Proteins preserved in archaeological dog palaeofaeces from Nunalleq, Alaska

Permafrost-preserved faeces of domestic dogs were recovered from Nunalleq, a pre-contact site in southwest Alaska whose people relied heavily on aquatic resources. Proteins in such material can come from the dog's own digestive secretions and gut lining, from food the animal ate, and from gut microbes. The peptides were matched against dog and rainbow trout reference proteomes plus a general curated protein database, so fish proteins are assigned to trout entries that stand in for related Pacific salmon.

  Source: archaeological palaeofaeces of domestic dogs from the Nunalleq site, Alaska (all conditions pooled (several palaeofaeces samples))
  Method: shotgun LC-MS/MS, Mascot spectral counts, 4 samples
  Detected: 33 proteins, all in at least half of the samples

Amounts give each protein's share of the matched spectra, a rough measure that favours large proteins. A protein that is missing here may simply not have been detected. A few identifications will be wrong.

ZG16 (Zymogen granule protein 16) from Canis lupus: 16%; E2R461: 8.9%, found in 3 of 4; GSONMT00019805001 (Fibrillar collagen NC1 domain-containing protein) from Oncorhynchus mykiss: 6.8%, found in 2 of 4; SERPINB6 (Serpin family B member 6) from Canis lupus: 5.5%, found in 3 of 4; GSONMT00044124001 (Fibrillar collagen NC1 domain-containing protein) from Oncorhynchus mykiss: 4.8%, found in 2 of 4; TFF2 (Trefoil factor 2) from Canis lupus: 4.4%; vtg1 (Vitellogenin) from Oncorhynchus mykiss: 3.5%, found in 3 of 4; CLPS (Colipase) from Canis lupus: 3.4%; antiprot1 (Alpha-1-antiproteinase-like protein) from Oncorhynchus mykiss: 2.9%, found in 3 of 4; GSONMT00078591001 (Fructose-bisphosphate aldolase) from Oncorhynchus mykiss: 2.7%; COL1A1 (Collagen alpha-1(I) chain) from Canis lupus: 2.7%, found in 2 of 4; GSONMT00052298001 (GLOBIN domain-containing protein) from Oncorhynchus mykiss: 2.4%, found in 3 of 4; GSONMT00020174001 (Calcium-transporting ATPase) from Oncorhynchus mykiss: 2.2%, found in 3 of 4; sec61a (Protein transport protein Sec61 subunit alpha) from Bovichtus variegatus: 2.1%; GSONMT00030285001 (Myosin motor domain-containing protein) from Oncorhynchus mykiss: 2%, found in 2 of 4; E2R309: 1.5%, found in 2 of 4; GSONMT00050545001 (ADP/ATP translocase) from Oncorhynchus mykiss: 1.4%, found in 2 of 4; GSONMT00024074001 (Glyceraldehyde-3-phosphate dehydrogenase) from Oncorhynchus mykiss: 1.4%, found in 2 of 4; GSONMT00076552001 (ACTC protein) from Oncorhynchus mykiss: 1.4%, found in 2 of 4.
CTRB2 (Uncharacterized protein) from Canis lupus: 1.2%, found in 3 of 4; DPP4 (Dipeptidyl peptidase 4) from Canis lupus: 1%, found in 3 of 4; E2R708: 0.69%, found in 2 of 4; GSONMT00068278001 (Apolipoprotein C-II) from Oncorhynchus mykiss: 0.69%, found in 2 of 4; P0CG89 (Histone H4) from Glycine max: 0.69%, found in 2 of 4; A0A5F4BR98 (Uncharacterized protein) from Canis lupus: 0.62%, found in 2 of 4; LOC478220 (Peptidase S1 domain-containing protein) from Canis lupus: 0.62%, found in 2 of 4; KLK1 (Uncharacterized protein) from Canis lupus: 0.62%, found in 2 of 4; P35316 (Calcium-transporting ATPase sarcoplasmic/endoplasmic reticulum type) from Artemia franciscana: 0.46%, found in 2 of 4; SERPINC1 (Serpin family C member 1) from Canis lupus: 0.31%, found in 2 of 4; DMBT1 (Deleted in malignant brain tumors 1) from Canis lupus: 0.15%, found in 2 of 4; SYCN (Syncollin) from Canis lupus: 0.15%, found in 2 of 4; SERPINA1 (Alpha-1-antitrypsin) from Pongo abelii: 0.15%, found in 2 of 4; GSONMT00032573001 (Myosin heavy chain, fast skeletal muscle-like) from Oncorhynchus mykiss: 0.15%, found in 2 of 4.

Dog digestive and mucosal proteins such as zymogen granule protein 16, trefoil factor 2, colipase, a chymotrypsinogen-like protease, syncollin and DMBT1 sit alongside salmonid type I collagen, vitellogenin and muscle proteins. The fish proteins point to bone, roe and flesh in the diet. Values are each protein's share of the spectral counts, not absolute amounts.